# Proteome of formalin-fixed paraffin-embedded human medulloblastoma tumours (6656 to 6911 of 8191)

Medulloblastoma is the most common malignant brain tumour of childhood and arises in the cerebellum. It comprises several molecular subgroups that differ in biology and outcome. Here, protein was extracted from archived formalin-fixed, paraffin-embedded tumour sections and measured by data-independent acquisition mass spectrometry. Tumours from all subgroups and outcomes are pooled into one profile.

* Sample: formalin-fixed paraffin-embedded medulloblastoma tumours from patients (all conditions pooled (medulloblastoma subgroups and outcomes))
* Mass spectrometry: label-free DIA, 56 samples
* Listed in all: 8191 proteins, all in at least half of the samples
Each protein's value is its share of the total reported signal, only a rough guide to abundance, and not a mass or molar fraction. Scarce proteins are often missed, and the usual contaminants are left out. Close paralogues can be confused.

Gene,Protein,Abundance (ppm),Seen in
KLHL25,Kelch-like protein 25,9.6,47/56
DNAJC5,DnaJ homolog subfamily C member 5,9.6,54/56
BCL2L2,Bcl-2-like protein 2,9.6,49/56
RBM19,Probable RNA-binding protein 19,9.5,52/56
GLT8D1,Glycosyltransferase 8 domain-containing protein 1,9.5,51/56
SLC25A42,Mitochondrial coenzyme A transporter SLC25A42,9.5,43/56
TNRC6A,Trinucleotide repeat-containing gene 6A protein,9.5,50/56
EN2,Homeobox protein engrailed-2,9.5,38/56
MRM2,"rRNA methyltransferase 2, mitochondrial",9.5,48/56
MANEAL,"Glycoprotein endo-alpha-1,2-mannosidase-like protein",9.5,45/56
ZSCAN2,Zinc finger and SCAN domain-containing protein 2,9.5,50/56
SVIP,Small VCP/p97-interacting protein,9.5,38/56
MED13L,Mediator of RNA polymerase II transcription subunit 13-like,9.5,42/56
SCOC,Short coiled-coil protein,9.5,36/56
TBC1D2B,TBC1 domain family member 2B,9.5,46/56
GRM8,Metabotropic glutamate receptor 8,9.5,32/56
SLC16A1,Monocarboxylate transporter 1,9.5,54/56
CACUL1,CDK2-associated and cullin domain-containing protein 1,9.5,49/56
SMCR8,Guanine nucleotide exchange protein SMCR8,9.4,52/56
PLCL1,Inactive phospholipase C-like protein 1,9.4,42/56
PEAK1,Inactive tyrosine-protein kinase PEAK1,9.4,47/56
ZFP90,Zinc finger protein 90 homolog,9.4,45/56
PDSS2,All trans-polyprenyl-diphosphate synthase PDSS2,9.4,44/56
PANK3,Pantothenate kinase 3,9.4,31/56
SLC37A4,Glucose-6-phosphate exchanger SLC37A4,9.4,52/56
C1RL,Complement C1r subcomponent-like protein,9.4,51/56
STX3,Syntaxin-3,9.4,42/56
S100A10,Protein S100-A10,9.4,39/56
SSNA1,Microtubule nucleation factor SSNA1,9.4,32/56
ERCC5,DNA excision repair protein ERCC-5,9.4,47/56
TTYH2,Protein tweety homolog 2,9.4,43/56
TENT2,Poly(A) RNA polymerase GLD2,9.4,41/56
ZNF704,Zinc finger protein 704,9.4,45/56
BICRA,BRD4-interacting chromatin-remodeling complex-associated protein,9.3,52/56
TMCC2,Transmembrane and coiled-coil domains protein 2,9.3,43/56
NHSL1,NHS-like protein 1,9.3,36/56
RAVER2,Ribonucleoprotein PTB-binding 2,9.3,41/56
REXO4,RNA exonuclease 4,9.3,51/56
RBFA,"Putative ribosome-binding factor A, mitochondrial",9.3,43/56
RANBP10,Ran-binding protein 10,9.3,43/56
SYF2,Pre-mRNA-splicing factor SYF2,9.3,50/56
STS,Steryl-sulfatase,9.3,49/56
TFE3,Transcription factor E3,9.3,47/56
BCLAF3,BCLAF1 and THRAP3 family member 3,9.3,50/56
AMT,"Aminomethyltransferase, mitochondrial",9.3,38/56
ENC1,Ectoderm-neural cortex protein 1,9.3,39/56
LRATD2,Protein LRATD2,9.3,43/56
UTP11,Probable U3 small nucleolar RNA-associated protein 11,9.3,49/56
UBR2,E3 ubiquitin-protein ligase UBR2,9.3,52/56
ANKS1B,Ankyrin repeat and sterile alpha motif domain-containing protein 1B,9.3,45/56
FAM110A,Protein FAM110A,9.2,42/56
RECK,Reversion-inducing cysteine-rich protein with Kazal motifs,9.2,38/56
KCTD8,BTB/POZ domain-containing protein KCTD8,9.2,30/56
ADIRF,Adipogenesis regulatory factor,9.2,35/56
MAP3K20,Mitogen-activated protein kinase kinase kinase 20,9.2,49/56
CCNH,Cyclin-H,9.2,47/56
CYB5R2,NADH-cytochrome b5 reductase 2,9.2,39/56
DEF8,Differentially expressed in FDCP 8 homolog,9.2,46/56
SZRD1,SUZ RNA-binding domain-containing,9.2,39/56
PHF21B,PHD finger protein 21B,9.2,37/56
SAMD14,Sterile alpha motif domain-containing protein 14,9.2,49/56
NSMCE2,E3 SUMO-protein ligase NSE2,9.2,44/56
CCNL1,Cyclin-L1,9.2,50/56
CACNA1A,Voltage-dependent P/Q-type calcium channel subunit alpha-1A,9.2,33/56
RAD17,Cell cycle checkpoint protein RAD17,9.2,50/56
IFT81,Intraflagellar transport protein 81 homolog,9.2,47/56
C5orf22,UPF0489 protein C5orf22,9.2,30/56
DIAPH2,Protein diaphanous homolog 2,9.2,40/56
PYGO2,Pygopus homolog 2,9.2,48/56
ADGRA3,Adhesion G protein-coupled receptor A3,9.2,46/56
MTPAP,"Poly(A) RNA polymerase, mitochondrial",9.1,55/56
APC2,Adenomatous polyposis coli protein 2,9.1,41/56
ASB3,Ankyrin repeat and SOCS box protein 3,9.1,47/56
CBLN1,Cerebellin-1,9.1,35/56
CACTIN,Splicing factor Cactin,9.1,53/56
C18orf21,UPF0711 protein C18orf21,9.1,43/56
TMEM106B,Transmembrane protein 106B,9.1,43/56
LARP6,La-related protein 6,9.1,48/56
ZNF250,Zinc finger protein 250,9.1,45/56
ADGRB1,Adhesion G protein-coupled receptor B1,9.1,47/56
IFI16,Gamma-interferon-inducible protein 16,9.1,53/56
SEMA7A,Semaphorin-7A,9.1,42/56
MIER1,Mesoderm induction early response protein 1,9.1,47/56
FOXP1,Forkhead box protein P1,9.1,43/56
NDUFB6,NADH dehydrogenase [ubiquinone] 1 beta subcomplex subunit 6,9.1,53/56
NSD1,"Histone-lysine N-methyltransferase, H3 lysine-36 specific",9.1,50/56
CAMKV,CaM kinase-like vesicle-associated protein,9.1,32/56
ZNF317,Zinc finger protein 317,9.1,53/56
WAS,Actin nucleation-promoting factor WAS,9.1,44/56
PWWP3A,PWWP domain-containing DNA repair factor 3A,9,48/56
CRYM,Ketimine reductase mu-crystallin,9,30/56
BNIP3L,BCL2/adenovirus E1B 19 kDa protein-interacting protein 3-like,9,50/56
SCNM1,Sodium channel modifier 1,9,52/56
ANKRD46,Ankyrin repeat domain-containing protein 46,9,53/56
HAUS1,HAUS augmin-like complex subunit 1,9,51/56
RBX1,E3 ubiquitin-protein ligase RBX1,9,53/56
TRIM58,E3 ubiquitin-protein ligase TRIM58,9,31/56
ZNF616,Zinc finger protein 616,9,50/56
PJA1,E3 ubiquitin-protein ligase Praja-1,9,44/56
PHACTR1,Phosphatase and actin regulator 1,9,36/56
UBE2G1,Ubiquitin-conjugating enzyme E2 G1,9,38/56
AGGF1,Angiogenic factor with G patch and FHA domains 1,9,49/56
INO80B,INO80 complex subunit B,9,50/56
MALSU1,Mitochondrial assembly of ribosomal large subunit protein 1,9,33/56
PUDP,Pseudouridine-5'-phosphatase,9,47/56
KLHL11,Kelch-like protein 11,9,51/56
SNAP47,Synaptosomal-associated protein 47,9,51/56
DCAF10,DDB1- and CUL4-associated factor 10,9,52/56
ECHDC2,"Enoyl-CoA hydratase domain-containing protein 2, mitochondrial",9,33/56
TADA2A,Transcriptional adapter 2-alpha,9,49/56
PRIM2,DNA primase large subunit,9,46/56
TOR3A,Torsin-3A,9,49/56
PIPOX,Peroxisomal sarcosine oxidase,9,35/56
CABLES2,CDK5 and ABL1 enzyme substrate 2,8.9,47/56
TDRKH,Tudor and KH domain-containing protein,8.9,46/56
TCF3,Transcription factor E2-alpha,8.9,38/56
ADAM22,Disintegrin and metalloproteinase domain-containing protein 22,8.9,44/56
ACSBG1,Long-chain-fatty-acid--CoA ligase ACSBG1,8.9,38/56
JMJD1C,Probable JmjC domain-containing histone demethylation protein 2C,8.9,48/56
KBTBD7,Kelch repeat and BTB domain-containing protein 7,8.9,43/56
DMTF1,Cyclin-D-binding Myb-like transcription factor 1,8.9,30/56
TAF1C,TATA box-binding protein-associated factor RNA polymerase I subunit C,8.9,50/56
USP6NL,USP6 N-terminal-like protein,8.9,47/56
NFX1,Transcriptional repressor NF-X1,8.9,52/56
MED22,Mediator of RNA polymerase II transcription subunit 22,8.9,46/56
PFKFB3,"6-phosphofructo-2-kinase/fructose-2,6-bisphosphatase 3",8.9,44/56
AKR7A3,Aldo-keto reductase family 7 member A3,8.9,38/56
NEUROD1,Neurogenic differentiation factor 1,8.9,41/56
MKRN3,E3 ubiquitin-protein ligase makorin-3,8.9,49/56
ALDH1A3,Retinaldehyde dehydrogenase 3,8.9,35/56
IGHD,Immunoglobulin heavy constant delta,8.9,38/56
TRMT11,tRNA (guanine(10)-N(2))-methyltransferase TRMT11,8.9,49/56
CRPPA,D-ribitol-5-phosphate cytidylyltransferase,8.9,44/56
ADA,Adenosine deaminase,8.8,47/56
SLX4,Structure-specific endonuclease subunit SLX4,8.8,49/56
MAMDC2,MAM domain-containing protein 2,8.8,34/56
CEMIP,Cell migration-inducing and hyaluronan-binding protein,8.8,42/56
PIGU,GPI-anchor transamidase component PIGU,8.8,42/56
CEP57,Centrosomal protein of 57 kDa,8.8,51/56
TRY1,,8.8,37/56
SLC1A2,Excitatory amino acid transporter 2,8.8,46/56
GOLPH3,Golgi phosphoprotein 3,8.8,35/56
DOCK10,Dedicator of cytokinesis protein 10,8.8,48/56
PEX3,Peroxisomal biogenesis factor 3,8.8,54/56
IFIT1,Antiviral innate immune response effector IFIT1,8.8,51/56
RNF170,E3 ubiquitin-protein ligase RNF170,8.8,54/56
COQ10A,"Coenzyme Q-binding protein COQ10 homolog A, mitochondrial",8.8,33/56
ARHGEF37,Rho guanine nucleotide exchange factor 37,8.8,35/56
SH2D3C,SH2 domain-containing protein 3C,8.8,41/56
PRMT3,Protein arginine N-methyltransferase 3,8.8,35/56
DAB2,Disabled homolog 2,8.8,48/56
USP36,Ubiquitin carboxyl-terminal hydrolase 36,8.8,48/56
FLYWCH1,FLYWCH-type zinc finger-containing protein 1,8.8,48/56
HEXD,Hexosaminidase D,8.8,44/56
USP42,Ubiquitin carboxyl-terminal hydrolase 42,8.8,49/56
PPIP5K1,Inositol hexakisphosphate and diphosphoinositol-pentakisphosphate kinase 1,8.7,50/56
ELAPOR2,Endosome/lysosome-associated apoptosis and autophagy regulator family member 2,8.7,37/56
ISCU,Iron-sulfur cluster assembly enzyme ISCU,8.7,42/56
CDKN1C,Cyclin-dependent kinase inhibitor 1C,8.7,28/56
ZNF791,Zinc finger protein 791,8.7,42/56
BPI,Bactericidal permeability-increasing protein,8.7,28/56
NADK,NAD kinase,8.7,43/56
VAV1,Proto-oncogene vav,8.7,44/56
ZNF691,Zinc finger protein 691,8.7,49/56
LIMD1,LIM domain-containing protein 1,8.7,49/56
USP30,Ubiquitin carboxyl-terminal hydrolase 30,8.7,48/56
ARMC5,Armadillo repeat-containing protein 5,8.7,49/56
TEFM,"Transcription elongation factor, mitochondrial",8.7,48/56
MYT1L,Myelin transcription factor 1-like protein,8.7,36/56
ATP6V0A2,V-type proton ATPase 116 kDa subunit a 2,8.7,45/56
FBN2,Fibrillin-2,8.7,33/56
LARP4,La-related protein 4,8.7,47/56
ERF,ETS domain-containing transcription factor ERF,8.6,40/56
DROSHA,Ribonuclease 3,8.6,52/56
ZMIZ2,Zinc finger MIZ domain-containing protein 2,8.6,41/56
MTCL1,Microtubule cross-linking factor 1,8.6,49/56
TGOLN2,Trans-Golgi network integral membrane protein 2,8.6,50/56
PCGF3,Polycomb group RING finger protein 3,8.6,38/56
FAP,Prolyl endopeptidase FAP,8.6,33/56
ZCCHC17,Zinc finger CCHC domain-containing protein 17,8.6,51/56
GALNT17,Polypeptide N-acetylgalactosaminyltransferase 17,8.6,47/56
RASGRP2,RAS guanyl-releasing protein 2,8.6,40/56
CCDC91,Coiled-coil domain-containing protein 91,8.6,51/56
ANKRD11,Ankyrin repeat domain-containing protein 11,8.6,46/56
NDUFA4L2,NADH dehydrogenase [ubiquinone] 1 alpha subcomplex subunit 4-like 2,8.6,48/56
FETUB,Fetuin-B,8.6,43/56
PPT2,Lysosomal thioesterase PPT2,8.5,43/56
RPS4Y1,"Small ribosomal subunit protein eS4, Y isoform 1",8.5,30/56
SELENOS,Selenoprotein S,8.5,53/56
PTP4A3,Protein tyrosine phosphatase type IVA 3,8.5,44/56
GTPBP2,GTP-binding protein 2,8.5,44/56
PODN,Podocan,8.5,39/56
VPS9D1,VPS9 domain-containing protein 1,8.5,46/56
BCAP29,B-cell receptor-associated protein 29,8.5,54/56
GCSH,"Glycine cleavage system H protein, mitochondrial",8.5,46/56
PPTC7,Protein phosphatase PTC7 homolog,8.5,53/56
ABTB2,Ankyrin repeat and BTB/POZ domain-containing protein 2,8.5,39/56
TM9SF1,Transmembrane 9 superfamily member 1,8.4,49/56
NBR1,Next to BRCA1 gene 1 protein,8.4,46/56
CHAF1A,Chromatin assembly factor 1 subunit A,8.4,40/56
KIF16B,Kinesin-like protein KIF16B,8.4,28/56
MORN4,MORN repeat-containing protein 4,8.4,44/56
NCKAP1L,Nck-associated protein 1-like,8.4,41/56
TIGD2,Tigger transposable element-derived protein 2,8.4,33/56
UBN2,Ubinuclein-2,8.4,43/56
MTRES1,Mitochondrial transcription rescue factor 1,8.4,53/56
FAR1,Fatty acyl-CoA reductase 1,8.4,52/56
EPHB6,Ephrin type-B receptor 6,8.4,37/56
DEPTOR,DEP domain-containing mTOR-interacting protein,8.4,47/56
PRORP,Mitochondrial ribonuclease P catalytic subunit,8.4,51/56
ANKRD12,Ankyrin repeat domain-containing protein 12,8.4,49/56
MAPK11,Mitogen-activated protein kinase 11,8.4,45/56
CPN1,Carboxypeptidase N catalytic chain,8.4,37/56
HBZ,Hemoglobin subunit zeta,8.4,41/56
IGSF11,Immunoglobulin superfamily member 11,8.4,34/56
SARAF,Store-operated calcium entry-associated regulatory factor,8.4,49/56
SIPA1L1,Signal-induced proliferation-associated 1-like protein 1,8.4,43/56
VAMP5,Vesicle-associated membrane protein 5,8.3,28/56
BTBD2,BTB/POZ domain-containing protein 2,8.3,33/56
FBLN7,Fibulin-7,8.3,41/56
OBI1,ORC ubiquitin ligase 1,8.3,46/56
CCNC,Cyclin-C,8.3,45/56
CDCA8,Borealin,8.3,42/56
CNTN4,Contactin-4,8.3,43/56
NAP1L5,Nucleosome assembly protein 1-like 5,8.3,43/56
MDM1,Nuclear protein MDM1,8.3,47/56
LIMK2,LIM domain kinase 2,8.3,45/56
CMTR2,Cap-specific mRNA (nucleoside-2'-O-)-methyltransferase 2,8.3,42/56
ZZZ3,ZZ-type zinc finger-containing protein 3,8.3,45/56
CYB5R4,Cytochrome b5 reductase 4,8.3,47/56
RALGPS2,Ras-specific guanine nucleotide-releasing factor RalGPS2,8.3,43/56
MACROD2,ADP-ribose glycohydrolase MACROD2,8.3,38/56
ZNFX1,NFX1-type zinc finger-containing protein 1,8.2,50/56
POLR2M,DNA-directed RNA polymerase II subunit GRINL1A,8.2,40/56
EAPP,E2F-associated phosphoprotein,8.2,49/56
DSTYK,Dual serine/threonine and tyrosine protein kinase,8.2,46/56
HSPB2,Heat shock protein beta-2,8.2,38/56
DNAJC21,DnaJ homolog subfamily C member 21,8.2,42/56
DPCD,Protein DPCD,8.2,49/56
LSM11,U7 snRNA-associated Sm-like protein LSm11,8.2,41/56
TMEM167A,Protein kish-A,8.2,44/56
ZNF136,Zinc finger protein 136,8.2,50/56
ATG12,Ubiquitin-like protein ATG12,8.2,39/56
HIVEP3,Transcription factor HIVEP3,8.2,41/56
SFXN4,Sideroflexin-4,8.2,39/56
IRAK1,Interleukin-1 receptor-associated kinase 1,8.2,35/56
STON1,Stonin-1,8.2,48/56
LPIN1,Phosphatidate phosphatase LPIN1,8.2,48/56
TMED3,Transmembrane emp24 domain-containing protein 3,8.2,41/56
ARHGAP45,Rho GTPase-activating protein 45,8.2,47/56
CHD9,Chromodomain-helicase-DNA-binding protein 9,8.2,50/56
PHKG1,"Phosphorylase b kinase gamma catalytic chain, skeletal muscle/heart isoform",8.2,34/56
SPAG7,Sperm-associated antigen 7,8.1,46/56
ZNF93,Zinc finger protein 93,8.1,49/56
IQSEC2,IQ motif and SEC7 domain-containing protein 2,8.1,34/56
MSMO1,Methylsterol monooxygenase 1,8.1,48/56